Phosphoproteome of quiescent primary mouse lung fibroblasts adapted for two weeks to 32 °C (rows 1–246 of 2956)

Confluent primary mouse lung fibroblasts were cultured for two weeks at 32 °C rather than 37 °C in 350 mOsm/l medium. Phosphopeptides enriched on titanium dioxide were compared with those from cells kept at 37 °C. The study tested whether lower temperature shifts phosphorylation of disordered protein regions that influence condensate formation and the cell's free water.

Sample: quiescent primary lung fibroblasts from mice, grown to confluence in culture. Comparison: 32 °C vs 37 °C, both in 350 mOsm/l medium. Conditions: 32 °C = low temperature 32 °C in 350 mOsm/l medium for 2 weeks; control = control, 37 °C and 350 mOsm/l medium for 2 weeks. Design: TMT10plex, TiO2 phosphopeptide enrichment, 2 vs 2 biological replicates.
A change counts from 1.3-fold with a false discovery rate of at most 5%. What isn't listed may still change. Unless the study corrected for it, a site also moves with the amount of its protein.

Of 12025 phosphorylation sites tested, 1380 were higher and 1576 lower in “32 °C” than in “control”.

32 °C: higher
Gene name	Site	Accession	Description	Factor	Replicates agreeing
Prpf6	S143	Q91YR7	Pre-mRNA-processing factor 6	6.9-fold	2/2
Nherf1	S283	P70441	Na(+)/H(+) exchange regulatory cofactor NHE-RF1	3.8-fold	2/2
Nqo1	S82	Q64669	NAD(P)H dehydrogenase [quinone] 1	3.7-fold	2/2
Dclk1	S330	Q9JLM8	Serine/threonine-protein kinase DCLK1	3.5-fold	2/2
Ppl	S14	Q9R269	Periplakin	3.5-fold	2/2
9530068E07Rik	S177	Q3ULW9	Keratinocyte-associated transmembrane protein 2	3.5-fold	2/2
Mcm2	S27	P97310	DNA helicase	3.4-fold	2/2
Serhl	S210	Q9EPB5	Serine hydrolase-like protein	3.3-fold	2/2
Bicc1	S805	Q99MQ1	Protein bicaudal C homolog 1	3.3-fold	2/2
Dclk1	S332 and/or S337	Q9JLM8	Serine/threonine-protein kinase DCLK1	3.3-fold	2/2
Txndc11	S15	Q8K2W3	Thioredoxin domain-containing protein 11	3.3-fold	2/2
Pgam1	S118	Q9DBJ1	Phosphoglycerate mutase 1	3.2-fold	2/2
Golm1	S341	Q91XA2	Golgi membrane protein 1	3.2-fold	2/2
Ahnak	S5555	E9Q616	AHNAK nucleoprotein	3.1-fold	2/2
Pdlim2	T276	Q8R1G6	PDZ and LIM domain protein 2	3.1-fold	2/2
Cyb5r3	S54	Q9DCN2	NADH-cytochrome b5 reductase 3	3.1-fold	2/2
Golm1	S319	Q91XA2	Golgi membrane protein 1	3.1-fold	2/2
Naca	S257	P70670	Nascent polypeptide-associated complex subunit alpha, muscle-specific form	3.1-fold	2/2
Ahnak	S5557	E9Q616	AHNAK nucleoprotein	3-fold	2/2
Anks3	S225	Q9CZK6	Ankyrin repeat and SAM domain-containing protein 3	3-fold	2/2
Akap13	S1526	E9Q394	A-kinase anchor protein 13	3-fold	2/2
Arfgap1	S384	Q9EPJ9	ADP-ribosylation factor GTPase-activating protein 1	3-fold	2/2
Slc4a10	S89	Q5DTL9	Sodium-driven chloride bicarbonate exchanger	3-fold	2/2
Fam84a	S67	A0A0R4J012	Protein FAM84A	2.9-fold	2/2
Ppp6r3	S622	Q922D4	Serine/threonine-protein phosphatase 6 regulatory subunit 3	2.9-fold	2/2
Golim4	S546	Q8BXA1	Golgi integral membrane protein 4	2.9-fold	2/2
Myh10	S1965	Q61879	Myosin-10	2.9-fold	2/2
Jup	S665	Q02257	Junction plakoglobin	2.8-fold	2/2
Fmn1	S588	Q05860	Formin-1	2.8-fold	2/2
Pard3b	S1182	Q9CSB4	Partitioning defective 3 homolog B	2.8-fold	2/2
Sidt2	S404	Q8CIF6	SID1 transmembrane family member 2	2.8-fold	2/2
Sh3tc1	S481	Q3TD36	SH3 domain-containing protein	2.8-fold	2/2
Palmd	S252	Q9JHU2	Palmdelphin	2.8-fold	2/2
Plekho2	T296	Q8K124	Pleckstrin homology domain-containing family O member 2	2.8-fold	2/2
Ppfia1	S667	B2RXW8	Ppfia1 protein	2.8-fold	2/2
Rabl2	S221	E9Q9D5	Rab-like protein 2A	2.7-fold	2/2
Atp5me	S31	Q06185	ATP synthase F(0) complex subunit e, mitochondrial	2.7-fold	2/2
Ltbp3	S1139	Q61810	Latent-transforming growth factor beta-binding protein 3	2.7-fold	2/2
Son	S1808	Q9QX47	Protein SON	2.7-fold	2/2
H3-3a	T81	P84244	Histone H3.3	2.6-fold	2/2
Usp35	T738	M0QWN7	Ubiquitin carboxyl-terminal hydrolase	2.6-fold	2/2
Ahnak	S5536	E9Q616	AHNAK nucleoprotein	2.6-fold	2/2
Synpo	T769	Q8CC35	Synaptopodin	2.6-fold	2/2
Bcar1	S643	Q61140	Breast cancer anti-estrogen resistance protein 1	2.6-fold	2/2
Chp1	T7	P61022	Calcineurin B homologous protein 1	2.6-fold	2/2
Myh10	T1970	Q61879	Myosin-10	2.5-fold	2/2
Samd14	S179	Q8K070	Sterile alpha motif domain-containing protein 14	2.5-fold	2/2
Man1c1	S159	Q6NXK9	alpha-1,2-Mannosidase	2.5-fold	2/2
Ulk1	S344	O70405	Serine/threonine-protein kinase ULK1	2.5-fold	2/2
Fam83h	S637	Q148V8	Protein FAM83H	2.5-fold	2/2
Wdr81	S1132 and/or S1135	Q5ND34	WD repeat-containing protein 81	2.5-fold	2/2
Evpl	S2026	Q9D952	Envoplakin	2.5-fold	2/2
Synpo	S765	Q8CC35	Synaptopodin	2.5-fold	2/2
Efcab7	S200	Q8VDY4	EF-hand calcium-binding domain-containing protein 7	2.5-fold	2/2
Afap1	S680	Q80YS6	Actin filament-associated protein 1	2.5-fold	2/2
Osbpl8	S799	B9EJ86	Oxysterol-binding protein	2.5-fold	2/2
Golm1	Y332	Q91XA2	Golgi membrane protein 1	2.5-fold	2/2
Rps6kc1	S634	Q8BLK9	Ribosomal protein S6 kinase delta-1	2.4-fold	2/2
Srpk2	S2	O54781	SRSF protein kinase 2	2.4-fold	2/2
Zfp185	S200	G5E8W8	Zinc finger protein 185	2.4-fold	2/2
Rapgef1	S355	Q91ZZ2	CRK SH3-binding GNRP	2.4-fold	2/2
Pdzd2	S1801	E9Q1M1	PDZ domain-containing protein 2	2.4-fold	2/2
Arfgap1	S379	Q9EPJ9	ADP-ribosylation factor GTPase-activating protein 1	2.4-fold	2/2
Mylk	S355	Q6PDN3	Myosin light chain kinase, smooth muscle	2.4-fold	2/2
Ahnak	S5504	E9Q616	AHNAK nucleoprotein	2.4-fold	2/2
Npy1r	S367	Q04573	Neuropeptide Y receptor type 1	2.4-fold	2/2
Shkbp1	S644	Q6P7W2	SH3KBP1-binding protein 1	2.4-fold	2/2
Lcp1	S257	Q61233	Plastin-2	2.4-fold	2/2
Tpgs1	S279	Q99MS8	Tubulin polyglutamylase complex subunit 1	2.4-fold	2/2
Ctnnal1	S373	O88327	Alpha-catulin	2.4-fold	2/2
Rasgrf2	S801	P70392	Ras-specific guanine nucleotide-releasing factor 2	2.4-fold	2/2
Mkl1	T488	Q3U1I6	MKL/myocardin-like protein 1	2.4-fold	2/2
Zfp185	S152	G5E8W8	Zinc finger protein 185	2.4-fold	2/2
Afap1	S284	Q80YS6	Actin filament-associated protein 1	2.4-fold	2/2
Tbc1d2b	S155	Q3U0J8	TBC1 domain family member 2B	2.3-fold	2/2
Ccdc102a	S12	Q3TMW1	Coiled-coil domain-containing protein 102A	2.3-fold	2/2
Psen2	S52	Q61144	Presenilin	2.3-fold	2/2
Srrm2	S1475 and/or S1477	Q8BTI8	Serine/arginine repetitive matrix protein 2	2.3-fold	2/2
Mkl1	S492	Q3U1I6	MKL/myocardin-like protein 1	2.3-fold	2/2
Cd34	S343	Q64314	Hematopoietic progenitor cell antigen CD34	2.3-fold	2/2
Ablim1	S475	Q8K4G5	Actin-binding LIM protein 1	2.3-fold	2/2
Palmd	S385	Q9JHU2	Palmdelphin	2.3-fold	2/2
Samd14	S173	Q8K070	Sterile alpha motif domain-containing protein 14	2.3-fold	2/2
Anks3	S362	Q9CZK6	Ankyrin repeat and SAM domain-containing protein 3	2.3-fold	2/2
Osbpl11	S186	Q8CI95	Oxysterol-binding protein	2.3-fold	2/2
Ahnak	S5617	E9Q616	AHNAK nucleoprotein	2.3-fold	2/2
Tln1	S2162	P26039	Talin-1	2.3-fold	2/2
Eif3c	S9	Q8R1B4	Eukaryotic translation initiation factor 3 subunit C	2.3-fold	2/2
Cttnbp2nl	S481	Q99LJ0	CTTNBP2 N-terminal-like protein	2.3-fold	2/2
Erc1	S21	Q99MI1	ELKS/Rab6-interacting/CAST family member 1	2.2-fold	2/2
Mkl1	S606	Q3U1I6	MKL/myocardin-like protein 1	2.2-fold	2/2
Rftn1	S199	Q6A0D4	Raftlin	2.2-fold	2/2
Cyb5r3	T57	Q9DCN2	NADH-cytochrome b5 reductase 3	2.2-fold	2/2
Wdr7	S935	Q920I9	WD repeat-containing protein 7	2.2-fold	2/2
Plekhh2	S738	Q8C115	Pleckstrin homology domain-containing family H member 2	2.2-fold	2/2
Afap1	S283	Q80YS6	Actin filament-associated protein 1	2.2-fold	2/2
Plxdc2	S507	Q9DC11	Plexin domain-containing protein 2	2.2-fold	2/2
Ankrd50	S1279	F7BE84	Ankyrin repeat domain 50	2.2-fold	2/2
Nherf1	S297	P70441	Na(+)/H(+) exchange regulatory cofactor NHE-RF1	2.2-fold	2/2
Rtn1	S487	Q8K0T0	Reticulon	2.2-fold	2/2
Pitpnm2	S334 and/or S338	Q6ZPQ6	Membrane-associated phosphatidylinositol transfer protein 2	2.2-fold	2/2
Abca7	S2124	Q91V24	ATP-binding cassette sub-family A member 7	2.2-fold	2/2
Fam83h	S835	Q148V8	Protein FAM83H	2.2-fold	2/2
Usp35	S929	M0QWN7	Ubiquitin carboxyl-terminal hydrolase	2.2-fold	2/2
Bicc1	S838	Q99MQ1	Protein bicaudal C homolog 1	2.2-fold	2/2
Rab31	S36	Q921E2	Ras-related protein Rab-31	2.2-fold	2/2
Ahnak	S5607	E9Q616	AHNAK nucleoprotein	2.2-fold	2/2
Kctd18	S349	E0CZ26	Potassium channel tetramerisation domain containing 18	2.2-fold	2/2
Sorbs1	S1201	Q62417	Sorbin and SH3 domain-containing protein 1	2.2-fold	2/2
Tprn	S501	A2AI08	Taperin	2.2-fold	2/2
Akt1	S124	P31750	RAC-alpha serine/threonine-protein kinase	2.2-fold	2/2
Parg	S286	O88622	Poly(ADP-ribose) glycohydrolase	2.2-fold	2/2
Samd14	S54 and/or S57	Q8K070	Sterile alpha motif domain-containing protein 14	2.2-fold	2/2
Usp6nl	S544	Q80XC3	USP6 N-terminal-like protein	2.2-fold	2/2
Sirt6	S317	P59941	NAD-dependent protein deacylase sirtuin-6	2.1-fold	2/2
Plec	S4620	Q9QXS1	Plectin	2.1-fold	2/2
Dab2	T671	P98078	Disabled homolog 2	2.1-fold	2/2
Arhgap29	S190	Q8CGF1	Rho GTPase-activating protein 29	2.1-fold	2/2
Septin5	S327	Q9Z2Q6	Septin-5	2.1-fold	2/2
Ncor2	S1528	Q9WU42	Nuclear receptor corepressor 2	2.1-fold	2/2
Man1b1	S102	A2AJ15	Endoplasmic reticulum mannosyl-oligosaccharide 1,2-alpha-mannosidase	2.1-fold	2/2
Naca	S1492	P70670	Nascent polypeptide-associated complex subunit alpha, muscle-specific form	2.1-fold	2/2
Farp1	S881	F8VPU2	FERM, ARHGEF and pleckstrin domain-containing protein 1	2.1-fold	2/2

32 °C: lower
Gene name	Site	Accession	Protein	Factor	Replicates agreeing
Abi1	S231	Q8CBW3	Abl interactor 1	13-fold	2/2
Pkn2	S127	Q8BWW9	Serine/threonine-protein kinase N2	7.6-fold	2/2
Eif4b	S424	Q8BGD9	Eukaryotic translation initiation factor 4B	6.6-fold	2/2
Rpl18	S130	P35980	60S ribosomal protein L18	6.6-fold	2/2
Rrs1	S56	Q9CYH6	Ribosome biogenesis regulatory protein homolog	6.5-fold	2/2
Cenpa	S22	O35216	Histone H3-like centromeric protein A	6.3-fold	2/2
Des	S68	P31001	Desmin	5.7-fold	2/2
Eif4b	S425	Q8BGD9	Eukaryotic translation initiation factor 4B	5.7-fold	2/2
Plekha2	S401	Q9ERS5	Pleckstrin homology domain-containing family A member 2	5.5-fold	2/2
Triobp	T1650	Q99KW3	TRIO and F-actin-binding protein	5.3-fold	2/2
Eif4b	S422	Q8BGD9	Eukaryotic translation initiation factor 4B	5.2-fold	2/2
H1-2	S36	P15864	Histone H1.2	5.2-fold	2/2
Myo1b	S548	P46735	Unconventional myosin-Ib	4.9-fold	2/2
H1-4	T35	P43274	Histone H1.4	4.9-fold	2/2
Hmgn1	S20 and/or S24	P18608	Non-histone chromosomal protein HMG-14	4.8-fold	2/2
Hnrnpa2b1	S149	O88569	Heterogeneous nuclear ribonucleoproteins A2/B1	4.8-fold	2/2
Ran	S135	P62827	GTP-binding nuclear protein Ran	4.7-fold	2/2
Calr	S53	P14211	Calreticulin	4.7-fold	2/2
Rps6	T241	P62754	40S ribosomal protein S6	4.6-fold	2/2
Ssr1	S281	Q9CY50	Translocon-associated protein subunit alpha	4.5-fold	2/2
Hmgn1	S7	P18608	Non-histone chromosomal protein HMG-14	4.5-fold	2/2
Hnrnpa1	S142	P49312	Heterogeneous nuclear ribonucleoprotein A1	4.4-fold	2/2
Lmf1	S14	Q3U3R4	Lipase maturation factor	4.4-fold	2/2
Ckap2	T603	Q3V1H1	Cytoskeleton-associated protein 2	4.4-fold	2/2
Kdm3b	S799	Q6ZPY7	Lysine-specific demethylase 3B	4.2-fold	2/2
Ptges3	S85	Q9R0Q7	Prostaglandin E synthase 3	4.1-fold	2/2
Stmn1	S38	P54227	Stathmin	4.1-fold	2/2
Pvr	S393	Q91WP1	Cd155	4-fold	2/2
Stmn1	S25	P54227	Stathmin	4-fold	2/2
Marcks	S160	P26645	Myristoylated alanine-rich C-kinase substrate	4-fold	2/2
Rsrp1	Y115 and/or S120	Q3UC65	Arginine/serine-rich protein 1	4-fold	2/2
Ptbp1	S437	P17225	Polypyrimidine tract-binding protein 1	4-fold	2/2
8030462N17Rik	S143	Q0VAW6	Arkadia (RNF111) N-terminal like PKA signaling regulator 2N	3.9-fold	2/2
Fut11	S60	Q8BHC9	Alpha-(1,3)-fucosyltransferase 11	3.9-fold	2/2
Scrib	S1126	Q80U72	Protein scribble homolog	3.9-fold	2/2
H1-4	S36	P43274	Histone H1.4	3.8-fold	2/2
Cald1	S758 and/or S764	E9QA15	Caldesmon 1	3.7-fold	2/2
Srrm1	T414	Q52KI8	Serine/arginine repetitive matrix protein 1	3.7-fold	2/2
Parva	S28	Q9EPC1	Alpha-parvin	3.7-fold	2/2
Hdgfl2	S450	Q3UMU9	Hepatoma-derived growth factor-related protein 2	3.7-fold	2/2
Bod1l	S1470	E9Q6J5	Biorientation of chromosomes in cell division protein 1-like 1	3.6-fold	2/2
Rab5a	S193	Q9CQD1	Ras-related protein Rab-5A	3.6-fold	2/2
Pfkl	S775	P12382	ATP-dependent 6-phosphofructokinase, liver type	3.5-fold	2/2
Rps6	S236	P62754	40S ribosomal protein S6	3.5-fold	2/2
Map4	S828	P27546	Microtubule-associated protein 4	3.5-fold	2/2
Rgs19	S65	Q9CX84	Regulator of G-protein signaling 19	3.4-fold	2/2
Ivl	S24	P48997	Involucrin	3.4-fold	2/2
Serbp1	S247	Q9CY58	SERPINE1 mRNA-binding protein 1	3.4-fold	2/2
Eif4g3	S755	Q80XI3	Eukaryotic translation initiation factor 4 gamma 3	3.4-fold	2/2
Prkaa1	S498	Q5EG47	5'-AMP-activated protein kinase catalytic subunit alpha-1	3.3-fold	2/2
Phb2	S293	O35129	Prohibitin-2	3.3-fold	2/2
Rpl21	S104	O09167	Large ribosomal subunit protein eL21	3.3-fold	2/2
Ppp1r12a	S336	Q9DBR7	Protein phosphatase 1 regulatory subunit 12A	3.3-fold	2/2
Fndc3a	S244	Q8BX90	Fibronectin type-III domain-containing protein 3A	3.3-fold	2/2
Mllt4	S181	E9Q9C3	Afadin	3.3-fold	2/2
Eif4b	S283	Q8BGD9	Eukaryotic translation initiation factor 4B	3.3-fold	2/2
Hnrnpa1	S316	P49312	Heterogeneous nuclear ribonucleoprotein A1	3.3-fold	2/2
Hnrnpa2b1	S212	O88569	Heterogeneous nuclear ribonucleoproteins A2/B1	3.3-fold	2/2
Atrx	T862	Q61687	Transcriptional regulator ATRX	3.3-fold	2/2
Mapk8ip3	S685	K3W4S4	C-Jun-amino-terminal kinase-interacting protein 3	3.3-fold	2/2
Nudc	T108	O35685	Nuclear migration protein nudC	3.3-fold	2/2
GAPDH	S264	D2KHZ9	Glyceraldehyde-3-phosphate dehydrogenase	3.3-fold	2/2
Raph1	S858	F2Z3U3	Ras association (RalGDS/AF-6) and pleckstrin homology domains 1	3.3-fold	2/2
Vps4b	S108	P46467	Vacuolar protein sorting-associated protein 4B	3.3-fold	2/2
Spats2	S472	Q8K1N4	Spermatogenesis-associated serine-rich protein 2	3.3-fold	2/2
Srsf2	T25	Q62093	Serine/arginine-rich splicing factor 2	3.2-fold	2/2
Paip1	S2	Q8VE62	Polyadenylate-binding protein-interacting protein 1	3.2-fold	2/2
Akap8l	S284	Q9R0L7	A-kinase anchor protein 8-like	3.2-fold	2/2
Tuba1b	S158	P05213	Tubulin alpha-1B chain	3.2-fold	2/2
Rsrc2	S45	A2RTL5	Arginine/serine-rich coiled-coil protein 2	3.2-fold	2/2
Des	S431	P31001	Desmin	3.2-fold	2/2
Srrm2	S344	Q8BTI8	Serine/arginine repetitive matrix protein 2	3.1-fold	2/2
Cdk9	S347	Q99J95	Cyclin-dependent kinase 9	3.1-fold	2/2
Mast4	S912	Q811L6	Microtubule-associated serine/threonine-protein kinase 4	3.1-fold	2/2
Cep170	S1150	Q6A065	Centrosomal protein of 170 kDa	3.1-fold	2/2
Polr2a	S217	P08775	DNA-directed RNA polymerase II subunit RPB1	3.1-fold	2/2
Mff	S129	Q6PCP5	Mitochondrial fission factor	3.1-fold	2/2
Gsta4	S202	P24472	Glutathione S-transferase A4	3.1-fold	2/2
Marcks	S163	P26645	Myristoylated alanine-rich C-kinase substrate	3.1-fold	2/2
Flnb	S983	Q80X90	Filamin-B	3-fold	2/2
Hnrnpa0	S84	Q9CX86	Heterogeneous nuclear ribonucleoprotein A0	3-fold	2/2
Stim1	S575	P70302	Stromal interaction molecule 1	3-fold	2/2
Zc3h14	S146	Q8BJ05	Zinc finger CCCH domain-containing protein 14	3-fold	2/2
Cdr2l	S393	A2A6T1	Cerebellar degeneration-related protein 2-like	3-fold	2/2
Hnrnpk	S216	P61979	Heterogeneous nuclear ribonucleoprotein K	3-fold	2/2
Palld	T642 and/or S648	Q9ET54	Palladin	3-fold	2/2
Mllt3	S302	A2AM29	Protein AF-9	3-fold	2/2
Sec24b	S1207	Q80ZX0	SEC24 homolog B, COPII coat complex component	3-fold	2/2
Slc39a6	S488	Q8C145	Zinc transporter ZIP6	3-fold	2/2
Sipa1l1	S1387	Q8C0T5	Signal-induced proliferation-associated 1-like protein 1	3-fold	2/2
Sub1	S92	P11031	Activated RNA polymerase II transcriptional coactivator p15	3-fold	2/2
Hist1h2bm	S39	B2RVD5	Histone H2B	2.9-fold	2/2
Hnrnpm	S480	Q9D0E1	Heterogeneous nuclear ribonucleoprotein M	2.9-fold	2/2
Chchd6	S164	Q91VN4	MICOS complex subunit Mic25	2.9-fold	2/2
8030462N17Rik	S147	Q0VAW6	Arkadia (RNF111) N-terminal like PKA signaling regulator 2N	2.9-fold	2/2
Hnrnph1	S221	O35737	Heterogeneous nuclear ribonucleoprotein H	2.9-fold	2/2
Srrm2	S1628	Q8BTI8	Serine/arginine repetitive matrix protein 2	2.9-fold	2/2
Smarca4	S1384	Q3TKT4	Transcription activator BRG1	2.9-fold	2/2
Rps8	S160	P62242	40S ribosomal protein S8	2.9-fold	2/2
Zfyve16	S888	Q80U44	Zinc finger FYVE domain-containing protein 16	2.9-fold	2/2
Zfp36l1	S92	P23950	Zinc finger protein 36, C3H1 type-like 1	2.8-fold	2/2
Atp6v1h	Y388	Q8BVE3	V-type proton ATPase subunit H	2.8-fold	2/2
Zfp605	S374	E9QAH2	Zinc finger protein 605	2.8-fold	2/2
Rps15a	S76	P62245	40S ribosomal protein S15a	2.8-fold	2/2
Zfp36	S178	P22893	Tristetraprolin	2.8-fold	2/2
Rpl3	S13	P27659	60S ribosomal protein L3	2.8-fold	2/2
Ptbp1	S457	P17225	Polypyrimidine tract-binding protein 1	2.8-fold	2/2
Kdm3b	S279	Q6ZPY7	Lysine-specific demethylase 3B	2.8-fold	2/2
Phf13	S123	Q8K2W6	PHD finger protein 13	2.8-fold	2/2
Trib3	S323	Q8K4K2	Tribbles homolog 3	2.8-fold	2/2
Phf3	S1882	B2RQG2	PHD finger protein 3	2.8-fold	2/2
Mplkip	S65	Q9D011	M-phase-specific PLK1-interacting protein	2.8-fold	2/2
Lmnb1	S279	P14733	Lamin-B1	2.8-fold	2/2
Fbl	S130	P35550	rRNA 2'-O-methyltransferase fibrillarin	2.8-fold	2/2
Gys1	S652	Q9Z1E4	Glycogen [starch] synthase, muscle	2.8-fold	2/2
Mast4	S1436	Q811L6	Microtubule-associated serine/threonine-protein kinase 4	2.7-fold	2/2
Ivl	S91	P48997	Involucrin	2.7-fold	2/2
Bod1l	S2907	E9Q6J5	Biorientation of chromosomes in cell division protein 1-like 1	2.7-fold	2/2
Wfs1	S32	P56695	Wolframin	2.7-fold	2/2
Cyr61	S277	Q3TX21	Protein CYR61	2.7-fold	2/2
Rtn4	S344	Q99P72	Reticulon-4	2.7-fold	2/2
Phf3	S655 and/or S656	B2RQG2	PHD finger protein 3	2.7-fold	2/2
C1sb	S99	E9Q6C2	Complement C1s-B subcomponent	2.7-fold	2/2

Sites linked to growth-factor and mTOR signalling to translation are lower, including a C-terminal site on ribosomal protein S6 and several EIF4B serines at positions 422 to 425. Phosphorylation of linker histones H1.2 and H1.4, HMGN1, CENPA S22 and stathmin also falls. Values are normalised to the abundance of each protein, so shifts reflect phosphorylation rather than protein amount.